Title: SPAC56E4.03 (Aromatic amino acid aminotransferase C56E4.03) in Schizosaccharomyces pombe

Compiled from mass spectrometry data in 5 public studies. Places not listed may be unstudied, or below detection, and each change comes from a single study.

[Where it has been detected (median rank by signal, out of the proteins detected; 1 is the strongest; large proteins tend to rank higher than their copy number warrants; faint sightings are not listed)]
cultured cells — #150 of 1800 (4 studies, 140 to 220)

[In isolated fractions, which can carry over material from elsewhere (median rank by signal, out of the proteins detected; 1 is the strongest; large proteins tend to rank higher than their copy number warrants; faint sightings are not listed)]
cultured cells, culture medium — #76 of 2800 (1 study)

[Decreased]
phosphate starvation for 12 h vs phosphate-replete medium, in culture medium of Schizosaccharomyces pombe cells grown in defined synthetic medium for 12 h: 2.6× (n=3)